Danio rerio hadhb – Trifunctional enzyme subunit beta, mitochondrial

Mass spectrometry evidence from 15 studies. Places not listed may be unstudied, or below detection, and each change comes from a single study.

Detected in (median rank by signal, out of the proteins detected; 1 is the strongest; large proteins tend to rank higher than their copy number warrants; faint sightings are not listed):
ventricle: rank 40 of 5000 (1 study)
atrium: rank 62 of 5300 (1 study)
heart atrium: rank 62 of 830 (1 study)
liver: rank 160 of 3000 (2 studies, 130 to 190)
PAC2 cells: rank 250 of 6400 (1 study)
heart ventricle: rank 66 of 440 (1 study)
larva: rank 260 of 3700 (2 studies, 240 to 270)
sperm: rank 300 of 4700 (1 study)
larval trunk: rank 450 of 5700 (1 study)
testis: rank 270 of 1100 (1 study)
gut: rank 270 of 480 (1 study)
embryo: rank 480 of 1500 (1 study)
tectum and habenula: rank 330 of 720 (1 study)
eye: rank 860 of 2700 (1 study)

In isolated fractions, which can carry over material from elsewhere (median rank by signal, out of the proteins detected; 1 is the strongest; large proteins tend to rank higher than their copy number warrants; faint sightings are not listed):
heart ventricle, decellularized extracellular matrix: rank 63 of 360 (1 study)
heart ventricle, half-decellularized extracellular matrix: rank 79 of 370 (1 study)
skeletal muscle, mitochondria: rank 310 of 1100 (1 study)